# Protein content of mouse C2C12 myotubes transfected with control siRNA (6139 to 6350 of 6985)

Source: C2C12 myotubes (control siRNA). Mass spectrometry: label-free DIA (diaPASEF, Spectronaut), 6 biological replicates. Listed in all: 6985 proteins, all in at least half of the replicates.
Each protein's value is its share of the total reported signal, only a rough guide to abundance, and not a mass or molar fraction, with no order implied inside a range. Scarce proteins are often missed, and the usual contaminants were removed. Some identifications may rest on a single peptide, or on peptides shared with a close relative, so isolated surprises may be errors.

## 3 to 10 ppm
0610010K14Rik; 4931406P16Rik; Abhd14a; Acbd6; Alas1; Amotl1; Ankrd10; Apba3; Aptx; Arhgef11; Asb2; Atosb; Bag4; Bbx; Bccip; Bltp1; Bltp3b; Bptf; Cacfd1; Camk1; Carnmt1; Cbfa2t3; Ccdc117; Ccdc80; Cdc27; Cercam.
Ces2g; Cetn3; Cgrrf1; Chmp7; Cinp; Clk4; Clstn1; Cnksr3; Cnot4; Cog6; Coprs; Cox10; Csad; Cwf19l2; Dbp/Hlf; Dnph1; Dock1; Dph5; Dpp9; Dse; Edem2; Epha4; Ercc4; Ero1b; Evi5l; Fas.
Fchsd2; Fcsk; Foxp1; Frmpd1; Ftsj1; Fxyd6; Gak; Gdf5; Gja1; Grem1; Haus8; Hells; Helz; Hexim2; Higd1a; Ids; Igf1r; Igtp; Isg15; Itgb1bp1; Itpr2; Jam3; Kctd10; Kif23; Kifap3; Kifc3.
Kin; Kremen1; Large1; Leprot; Lrrc40; Lrsam1; Manea; Map4k5; Mbtps1; Mcrs1; Me3; Med26; Mettl15; Mfsd8; Mgll; Mlkl; Mmtag2; Mtcl2; Mterf3; Mtf2; Mycbp2; Myh14; Myl10; Mzt1; Nav1; Ncoa6.
Nek1; Neu3; Neurl4; Nfat5; Nfib; Nkap; Nkrf; Nle1; Nmd3; Nptx1; Nudt6; Olfml2b; Orc3; Ormdl3; P2rx5; P33monox; Paxip1; Pde4d; Pdp2; Pet117; Pex2; Phaf1; Pibf1; Pigb; Pigx; Plekhh3.
Plet1; Plxdc2; Polr1a; Polr1g; Prim2; Proser1; Prpf18; Prrx1; Psmf1; Ptov1; Ptprm; Pwwp3a; Glutaredoxin-like protein C5orf63 homolog (Q9CWB7); Rai1; Ralbp1; Rapgef1; Raph1; Rfk; Rhbdf1; Rnd3; Rnf41; Rnft1; Rpap1; Rspry1; Rtkn; Runx2.
Scyl3; Sema3a; Sema4c; Sema7a; Serping1; Sft2d3; Sipa1; Sipa1l2; Slc39a10; Slc7a2; Slc9a8; Smn1; Spout1; St3gal2; Stambp; Stard3; Stk38l; Strada; Suco; Supt7l; Syvn1; Szt2; Tada3; Tasor; Tepsin; Tesc.
Thbs2; Tlk2; Tnfaip2; Tp53bp2; Traf2; Traf6; Trex1; Trim59; Trpc4ap; Tsc22d4; Ttc3; Tubgcp4; Ube2s; Ube3b; Usb1; Usp3; Vav2; Vmp1; Vps52; Vps8; Wdr20; Wdr35; Wdr81; Wdr91; Wipi2; Xpnpep2.
Zdhhc7; Zfyve21; Znf281; Zscan21.